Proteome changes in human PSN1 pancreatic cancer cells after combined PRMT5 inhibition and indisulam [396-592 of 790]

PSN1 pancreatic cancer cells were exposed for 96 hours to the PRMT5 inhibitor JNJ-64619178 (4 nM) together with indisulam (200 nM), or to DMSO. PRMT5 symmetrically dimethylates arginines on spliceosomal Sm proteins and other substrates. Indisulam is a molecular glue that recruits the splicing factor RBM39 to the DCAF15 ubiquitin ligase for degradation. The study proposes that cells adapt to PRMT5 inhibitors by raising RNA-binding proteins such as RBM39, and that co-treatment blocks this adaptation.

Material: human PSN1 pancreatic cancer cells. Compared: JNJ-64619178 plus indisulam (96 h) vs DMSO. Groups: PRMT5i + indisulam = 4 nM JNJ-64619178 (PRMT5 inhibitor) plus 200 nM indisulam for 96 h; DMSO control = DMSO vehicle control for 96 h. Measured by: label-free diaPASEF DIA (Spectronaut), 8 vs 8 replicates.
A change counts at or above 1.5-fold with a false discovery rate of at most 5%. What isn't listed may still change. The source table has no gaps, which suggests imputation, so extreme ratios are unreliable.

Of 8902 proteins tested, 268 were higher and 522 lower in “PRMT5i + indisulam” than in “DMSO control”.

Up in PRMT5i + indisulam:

| Gene | Protein name | Factor | Replicates agreeing | q |
| --- | --- | --- | --- | --- |
| CLPTM1 | Putative lipid scramblase CLPTM1 | 1.6x | 6/8 | 0.006 |
| CIT | Citron Rho-interacting kinase | 1.6x | 8/8 | 0.0006 |
| ERP44 | Endoplasmic reticulum resident protein 44 | 1.6x | 8/8 | 2e-05 |
| SFSWAP | Splicing factor, suppressor of white-apricot homolog | 1.6x | 8/8 | 4e-08 |
| HSPB1 | Heat shock protein beta-1 | 1.6x | 8/8 | 0.003 |
| TNKS | Poly [ADP-ribose] polymerase tankyrase-1 | 1.6x | 8/8 | 3e-05 |
| LRFN4 | Leucine-rich repeat and fibronectin type-III domain-containing protein 4 | 1.6x | 8/8 | 0.001 |
| BASP1 | Brain acid soluble protein 1 | 1.6x | 8/8 | 0.006 |
| CLPTM1L | Lipid scramblase CLPTM1L | 1.6x | 8/8 | 1e-05 |
| KIF23 | Kinesin-like protein KIF23 | 1.6x | 8/8 | 0.002 |
| TCEANC2 | Transcription elongation factor A N-terminal and central domain-containing protein 2 | 1.6x | 8/8 | 0.02 |
| TOR3A | Torsin-3A | 1.6x | 8/8 | 0.005 |
| FBP1 | Fructose-1,6-bisphosphatase 1 | 1.6x | 8/8 | 0.01 |
| LRIG2 | Leucine-rich repeats and immunoglobulin-like domains protein 2 | 1.6x | 7/8 | 0.03 |
| DTL | Denticleless protein homolog | 1.6x | 8/8 | 0.01 |
| YRDC | Threonylcarbamoyl-AMP synthase | 1.6x | 8/8 | 0.0005 |
| UBXN8 | UBX domain-containing protein 8 | 1.6x | 8/8 | 0.002 |
| KBTBD6 | Kelch repeat and BTB domain-containing protein 6 | 1.6x | 7/8 | 0.03 |
| CFDP1 | Craniofacial development protein 1 | 1.6x | 8/8 | 4e-06 |
| TGFBI | Transforming growth factor-beta-induced protein ig-h3 | 1.6x | 8/8 | 0.03 |
| PPID | Peptidyl-prolyl cis-trans isomerase D | 1.6x | 8/8 | 5e-06 |
| HABP4 | Intracellular hyaluronan-binding protein 4 | 1.6x | 8/8 | 0.02 |
| EOLA1/EOLA2 | Protein EOLA1 | 1.6x | 8/8 | 0.0002 |
| TACC3 | Transforming acidic coiled-coil-containing protein 3 | 1.6x | 8/8 | 0.01 |
| PAQR7 | Membrane progestin receptor alpha | 1.6x | 8/8 | 0.02 |
| CIBAR1 | CBY1-interacting BAR domain-containing protein 1 | 1.6x | 8/8 | 0.01 |
| DPH7 | Diphthine methyltransferase | 1.6x | 8/8 | 0.0006 |
| POLE | DNA polymerase epsilon catalytic subunit A | 1.6x | 8/8 | 0.009 |
| ISCU | Iron-sulfur cluster assembly enzyme ISCU | 1.6x | 8/8 | 8e-05 |
| CEP83 | Centrosomal protein of 83 kDa | 1.6x | 8/8 | 0.002 |
| RAB3A | Ras-related protein Rab-3A | 1.6x | 8/8 | 0.003 |
| PIAS4 | E3 SUMO-protein ligase PIAS4 | 1.5x | 8/8 | 0.002 |
| SNAPC1 | snRNA-activating protein complex subunit 1 | 1.5x | 8/8 | 0.004 |
| PXDN | Peroxidasin homolog | 1.5x | 7/8 | 0.04 |
| SERPINA3 | Alpha-1-antichymotrypsin | 1.5x | 7/8 | 0.02 |
| LIPE | Hormone-sensitive lipase | 1.5x | 8/8 | 4e-05 |
| OAT | Ornithine aminotransferase, mitochondrial | 1.5x | 8/8 | 3e-09 |
| NBR1 | Next to BRCA1 gene 1 protein | 1.5x | 8/8 | 0.0004 |
| ELF3 | ETS-related transcription factor Elf-3 | 1.5x | 8/8 | 0.02 |
| ELK1 | ETS domain-containing protein Elk-1 | 1.5x | 7/8 | 0.05 |
| TP53 | Cellular tumor antigen p53 | 1.5x | 8/8 | 0.0003 |
| RACGAP1 | Rac GTPase-activating protein 1 | 1.5x | 8/8 | 0.004 |
| EPHA2 | Ephrin type-A receptor 2 | 1.5x | 8/8 | 0.0002 |
| TCERG1 | Transcription elongation regulator 1 | 1.5x | 8/8 | 4e-07 |
| COPRS | Coordinator of PRMT5 and differentiation stimulator | 1.5x | 8/8 | 2e-05 |
| SMNDC1 | Survival of motor neuron-related-splicing factor 30 | 1.5x | 8/8 | 9e-05 |
| SIX5 | Homeobox protein SIX5 | 1.5x | 8/8 | 0.01 |
| SIX2 | Homeobox protein SIX2 | 1.5x | 8/8 | 9e-05 |
| SRRM2 | Serine/arginine repetitive matrix protein 2 | 1.5x | 8/8 | 0.0002 |
| POLE4 | DNA polymerase epsilon subunit 4 | 1.5x | 7/8 | 0.04 |
| ASB2 | Ankyrin repeat and SOCS box protein 2 | 1.5x | 8/8 | 0.0002 |
| SUGP2 | SURP and G-patch domain-containing protein 2 | 1.5x | 8/8 | 5e-05 |
| HSPA2 | Heat shock-related 70 kDa protein 2 | 1.5x | 8/8 | 0.002 |
| HMGXB3 | HMG domain-containing protein 3 | 1.5x | 8/8 | 0.0004 |
| GPRC5B | G-protein coupled receptor family C group 5 member B | 1.5x | 6/8 | 0.007 |
| OGFRL1 | Opioid growth factor receptor-like protein 1 | 1.5x | 8/8 | 0.004 |
| RAB32 | Ras-related protein Rab-32 | 1.5x | 8/8 | 3e-05 |
| NOPCHAP1 | NOP protein chaperone 1 | 1.5x | 8/8 | 0.002 |
| MTSS2 | Protein MTSS 2 | 1.5x | 8/8 | 1e-05 |
| PLD6 | Mitochondrial cardiolipin hydrolase | 1.5x | 7/8 | 0.02 |
| ERCC6L | DNA excision repair protein ERCC-6-like | 1.5x | 8/8 | 1e-05 |
| CRAMP1 | Protein cramped-like | 1.5x | 8/8 | 0.002 |
| RARA | Retinoic acid receptor alpha | 1.5x | 7/8 | 0.004 |
| ST3GAL4 | CMP-N-acetylneuraminate-beta-galactosamide-alpha-2,3-sialyltransferase 4 | 1.5x | 7/8 | 0.04 |
| LDHB | L-lactate dehydrogenase B chain | 1.5x | 8/8 | 0.001 |
| SQLE | Squalene monooxygenase | 1.5x | 6/8 | 0.04 |
| C22orf31 | Uncharacterized protein C22orf31 | 1.5x | 8/8 | 0.03 |
| ECD | Protein ecdysoneless homolog | 1.5x | 8/8 | 2e-05 |
| USP35 | Ubiquitin carboxyl-terminal hydrolase 35 | 1.5x | 8/8 | 0.0004 |
| CXCR4 | C-X-C chemokine receptor type 4 | 1.5x | 7/8 | 0.03 |
| AGGF1 | Angiogenic factor with G patch and FHA domains 1 | 1.5x | 8/8 | 0.009 |

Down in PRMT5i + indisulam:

| Gene | Description | Factor | Replicates agreeing | q |
| --- | --- | --- | --- | --- |
| PIGN | GPI ethanolamine phosphate transferase 1 | 1.9x | 8/8 | 2e-05 |
| H1-2 | Histone H1.2 | 1.9x | 8/8 | 8e-06 |
| PLCD1 | 1-phosphatidylinositol 4,5-bisphosphate phosphodiesterase delta-1 | 1.9x | 8/8 | 4e-06 |
| NGRN | Neugrin | 1.9x | 8/8 | 0.0004 |
| LRSAM1 | E3 ubiquitin-protein ligase LRSAM1 | 1.9x | 8/8 | 1e-05 |
| HEMK1 | MTRF1L release factor glutamine methyltransferase | 1.9x | 8/8 | 0.007 |
| SLC25A42 | Mitochondrial coenzyme A transporter SLC25A42 | 1.9x | 6/8 | 0.02 |
| RAB3D | Ras-related protein Rab-3D | 1.9x | 8/8 | 2e-05 |
| FZD6 | Frizzled-6 | 1.9x | 7/8 | 0.004 |
| PGLS | 6-phosphogluconolactonase | 1.9x | 8/8 | 4e-06 |
| NEMP1 | Nuclear envelope integral membrane protein 1 | 1.9x | 8/8 | 4e-06 |
| H1-3 | Histone H1.3 | 1.9x | 8/8 | 2e-06 |
| SNX21 | Sorting nexin-21 | 1.9x | 8/8 | 0.0002 |
| SYNGR1 | Synaptogyrin-1 | 1.9x | 8/8 | 0.002 |
| DYNC2H1 | Cytoplasmic dynein 2 heavy chain 1 | 1.9x | 8/8 | 3e-08 |
| TMEM38A | Trimeric intracellular cation channel type A | 1.9x | 8/8 | 0.0001 |
| CHMP3 | Charged multivesicular body protein 3 | 1.9x | 8/8 | 1e-06 |
| DGKA | Diacylglycerol kinase alpha | 1.9x | 8/8 | 1e-06 |
| UQCC1 | Ubiquinol-cytochrome c reductase complex assembly factor 1 | 1.9x | 8/8 | 5e-07 |
| MACROD1 | ADP-ribose glycohydrolase MACROD1 | 1.9x | 8/8 | 0.0001 |
| APOL2 | Apolipoprotein L2 | 1.9x | 8/8 | 1e-07 |
| TRIM14 | Tripartite motif-containing protein 14 | 1.9x | 8/8 | 1e-06 |
| SLC1A1 | Excitatory amino acid transporter 3 | 1.9x | 7/8 | 0.04 |
| SLC6A9 | Sodium- and chloride-dependent glycine transporter 1 | 1.9x | 8/8 | 4e-05 |
| MPI | Mannose-6-phosphate isomerase | 1.9x | 8/8 | 4e-07 |
| SENP2 | Sentrin-specific protease 2 | 1.9x | 8/8 | 0.0001 |
| TRMT61B | tRNA (adenine(58)-N(1))-methyltransferase, mitochondrial | 1.9x | 8/8 | 5e-07 |
| CASKIN2 | Caskin-2 | 1.8x | 8/8 | 3e-06 |
| ENOSF1 | Mitochondrial enolase superfamily member 1 | 1.8x | 8/8 | 0.0003 |
| TSEN54 | tRNA-splicing endonuclease subunit Sen54 | 1.8x | 8/8 | 1e-07 |
| UBA7 | Ubiquitin-like modifier-activating enzyme 7 | 1.8x | 8/8 | 6e-05 |
| LPIN2 | Phosphatidate phosphatase LPIN2 | 1.8x | 8/8 | 5e-08 |
| XYLB | Xylulose kinase | 1.8x | 8/8 | 7e-07 |
| QTRT1 | Queuine tRNA-ribosyltransferase catalytic subunit 1 | 1.8x | 8/8 | 7e-06 |
| AP1G2 | AP-1 complex subunit gamma-like 2 | 1.8x | 8/8 | 1e-05 |
| WDSUB1 | WD repeat, SAM and U-box domain-containing protein 1 | 1.8x | 8/8 | 0.0003 |
| DMXL1 | DmX-like protein 1 | 1.8x | 8/8 | 5e-05 |
| SLC25A16 | Solute carrier family 25 member 16 | 1.8x | 8/8 | 0.01 |
| WDR35 | WD repeat-containing protein 35 | 1.8x | 8/8 | 7e-06 |
| R3HDM4 | R3H domain-containing protein 4 | 1.8x | 8/8 | 0.0007 |
| PLXNA3 | Plexin-A3 | 1.8x | 8/8 | 0.002 |
| RAB37 | Ras-related protein Rab-37 | 1.8x | 8/8 | 0.0007 |
| PARP12 | Protein mono-ADP-ribosyltransferase PARP12 | 1.8x | 8/8 | 4e-06 |
| TSEN2 | tRNA-splicing endonuclease subunit Sen2 | 1.8x | 8/8 | 3e-07 |
| CNPY4 | Protein canopy homolog 4 | 1.8x | 8/8 | 0.0001 |
| POLA2 | DNA polymerase alpha subunit B | 1.8x | 8/8 | 0.0006 |
| CYBC1 | Cytochrome b-245 chaperone 1 | 1.8x | 8/8 | 4e-05 |
| TMEM102 | Transmembrane protein 102 | 1.8x | 8/8 | 6e-05 |
| SLC9B2 | Sodium/hydrogen exchanger 9B2 | 1.8x | 8/8 | 0.005 |
| APEH | Acylamino-acid-releasing enzyme | 1.8x | 8/8 | 4e-06 |
| ISYNA1 | Inositol-3-phosphate synthase 1 | 1.8x | 8/8 | 4e-05 |
| METTL6 | tRNA N(3)-cytidine methyltransferase METTL6 | 1.8x | 8/8 | 0.004 |
| POMT2 | Protein O-mannosyl-transferase 2 | 1.8x | 8/8 | 0.0002 |
| ECI1 | Enoyl-CoA delta isomerase 1, mitochondrial | 1.8x | 8/8 | 7e-06 |
| LLGL2 | LLGL scribble cell polarity complex component 2 | 1.8x | 6/8 | 0.02 |
| UBE3B | Ubiquitin-protein ligase E3B | 1.8x | 8/8 | 4e-05 |
| NGLY1 | Peptide-N(4)-(N-acetyl-beta-glucosaminyl)asparagine amidase | 1.8x | 8/8 | 7e-05 |
| COQ8B | Atypical kinase COQ8B, mitochondrial | 1.8x | 8/8 | 7e-07 |
| BBS9 | Protein PTHB1 | 1.8x | 8/8 | 0.001 |
| FBXW5 | F-box/WD repeat-containing protein 5 | 1.8x | 8/8 | 0.0005 |
| GABPB2 | GA-binding protein subunit beta-2 | 1.8x | 8/8 | 0.0002 |
| FAM114A1 | Protein NOXP20 | 1.8x | 8/8 | 1e-05 |
| TOM1L1 | TOM1-like protein 1 | 1.8x | 8/8 | 8e-07 |
| ARHGEF2 | Rho guanine nucleotide exchange factor 2 | 1.8x | 8/8 | 8e-08 |
| PSAT1 | Phosphoserine aminotransferase | 1.8x | 8/8 | 4e-07 |
| MYO15B | Unconventional myosin-XVB | 1.8x | 8/8 | 0.008 |
| B9D1 | B9 domain-containing protein 1 | 1.8x | 8/8 | 0.009 |
| ATG7 | Ubiquitin-like modifier-activating enzyme ATG7 | 1.8x | 8/8 | 5e-06 |
| PPOX | Protoporphyrinogen oxidase | 1.8x | 8/8 | 1e-06 |
| SDHAF2 | Succinate dehydrogenase assembly factor 2, mitochondrial | 1.8x | 8/8 | 0.0003 |
| GLG1 | Golgi apparatus protein 1 | 1.8x | 8/8 | 3e-05 |
| SPATA33 | Spermatogenesis-associated protein 33 | 1.8x | 8/8 | 0.006 |
| KCNMA1 | Calcium-activated potassium channel subunit alpha-1 | 1.8x | 6/8 | 0.02 |
| FAM171A1 | Protein FAM171A1 | 1.8x | 8/8 | 0.01 |
| OARD1 | ADP-ribose glycohydrolase OARD1 | 1.8x | 8/8 | 0.003 |
| SHFL | Shiftless antiviral inhibitor of ribosomal frameshifting protein | 1.8x | 8/8 | 1e-05 |
| DALRD3 | DALR anticodon-binding domain-containing protein 3 | 1.8x | 8/8 | 0.001 |
| GPR108 | Protein GPR108 | 1.8x | 8/8 | 0.004 |
| ZNF251 | Zinc finger protein 251 | 1.8x | 8/8 | 0.003 |
| DYNLT1 | Dynein light chain Tctex-type 1 | 1.8x | 8/8 | 5e-06 |
| ENTPD5 | Nucleoside diphosphate phosphatase ENTPD5 | 1.8x | 8/8 | 0.001 |
| PRAF2 | PRA1 family protein 2 | 1.7x | 8/8 | 5e-06 |
| PPCDC | Phosphopantothenoylcysteine decarboxylase | 1.7x | 7/8 | 0.01 |
| SLC38A5 | Sodium-coupled neutral amino acid transporter 5 | 1.7x | 8/8 | 0.0003 |
| TRPV2 | Transient receptor potential cation channel subfamily V member 2 | 1.7x | 8/8 | 2e-05 |
| TMEM230 | Transmembrane protein 230 | 1.7x | 8/8 | 0.0001 |
| P4HTM | Transmembrane prolyl 4-hydroxylase | 1.7x | 8/8 | 1e-05 |
| GALNT5 | Polypeptide N-acetylgalactosaminyltransferase 5 | 1.7x | 6/8 | 0.04 |
| TMEM120A | Transmembrane protein 120A | 1.7x | 8/8 | 0.001 |
| IRF7 | Interferon regulatory factor 7 | 1.7x | 8/8 | 0.02 |
| GGACT | Gamma-glutamylaminecyclotransferase | 1.7x | 8/8 | 0.009 |
| ADCK5 | Uncharacterized aarF domain-containing protein kinase 5 | 1.7x | 7/8 | 0.02 |
| SESN2 | Sestrin-2 | 1.7x | 8/8 | 1e-05 |
| FKBP3 | Peptidyl-prolyl cis-trans isomerase FKBP3 | 1.7x | 8/8 | 4e-07 |
| SSH3 | Protein phosphatase Slingshot homolog 3 | 1.7x | 8/8 | 7e-05 |
| HSDL2 | Hydroxysteroid dehydrogenase-like protein 2 | 1.7x | 8/8 | 2e-09 |
| HID1 | Protein HID1 | 1.7x | 8/8 | 0.001 |
| P2RX4 | P2X purinoceptor 4 | 1.7x | 6/8 | 0.04 |
| RBL2 | Retinoblastoma-like protein 2 | 1.7x | 7/8 | 0.004 |
| ZNF276 | Zinc finger protein 276 | 1.7x | 8/8 | 0.003 |
| PEX26 | Peroxisome assembly protein 26 | 1.7x | 8/8 | 0.002 |
| CC2D2A | Coiled-coil and C2 domain-containing protein 2A | 1.7x | 8/8 | 0.003 |
| EGR3 | Early growth response protein 3 | 1.7x | 8/8 | 0.005 |
| IQGAP3 | Ras GTPase-activating-like protein IQGAP3 | 1.7x | 8/8 | 2e-05 |
| CRYL1 | Lambda-crystallin homolog | 1.7x | 8/8 | 0.0003 |
| FBXO4 | F-box only protein 4 | 1.7x | 7/8 | 0.002 |
| NAGA | Alpha-N-acetylgalactosaminidase | 1.7x | 8/8 | 0.0009 |
| USP53 | Ubiquitin carboxyl-terminal hydrolase 53 | 1.7x | 7/8 | 0.04 |
| GYG2 | Glycogenin-2 | 1.7x | 8/8 | 0.004 |
| ANTXR2 | Anthrax toxin receptor 2 | 1.7x | 8/8 | 0.0002 |
| ZCCHC4 | rRNA N(6)-adenosine-methyltransferase ZCCHC4 | 1.7x | 8/8 | 7e-05 |
| OGG1 | N-glycosylase/DNA lyase | 1.7x | 8/8 | 3e-05 |
| CBR4 | 3-oxoacyl-[acyl-carrier-protein] reductase | 1.7x | 8/8 | 1e-06 |
| ENTR1 | Endosome-associated-trafficking regulator 1 | 1.7x | 8/8 | 4e-05 |
| LZTFL1 | Leucine zipper transcription factor-like protein 1 | 1.7x | 8/8 | 8e-06 |
| APPL2 | DCC-interacting protein 13-beta | 1.7x | 8/8 | 1e-05 |
| NEK3 | Serine/threonine-protein kinase Nek3 | 1.7x | 8/8 | 0.004 |
| SLC67A1 | Solute carrier family 67 member A1 | 1.7x | 8/8 | 0.002 |
| TMEM94 | Transmembrane protein 94 | 1.7x | 8/8 | 0.0008 |
| ANXA4 | Annexin A4 | 1.7x | 8/8 | 3e-05 |
| CLN3 | Battenin | 1.7x | 8/8 | 0.003 |
| DHRS4 | Dehydrogenase/reductase SDR family member 4 | 1.7x | 8/8 | 1e-07 |
| MLPH | Melanophilin | 1.7x | 8/8 | 0.0004 |
| GSDMD | Gasdermin-D | 1.7x | 8/8 | 2e-05 |
| HERPUD1 | Homocysteine-responsive endoplasmic reticulum-resident ubiquitin-like domain member 1 protein | 1.7x | 8/8 | 0.0002 |
| ANXA10 | Annexin A10 | 1.7x | 8/8 | 1e-07 |